**TGGT1_234420 – ATPase, AAA family protein in Toxoplasma gondii**

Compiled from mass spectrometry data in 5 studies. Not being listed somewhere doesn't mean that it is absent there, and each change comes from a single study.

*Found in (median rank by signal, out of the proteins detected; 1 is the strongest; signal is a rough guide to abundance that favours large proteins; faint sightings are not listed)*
• tachyzoites	#540 of 4400 (3 studies, 540 to 740)
• cultured cells	#700 of 2600 (1 study)

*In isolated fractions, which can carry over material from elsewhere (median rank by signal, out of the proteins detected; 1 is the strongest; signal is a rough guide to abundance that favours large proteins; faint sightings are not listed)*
• tachyzoites, cytoskeleton	#160 of 980 (1 study)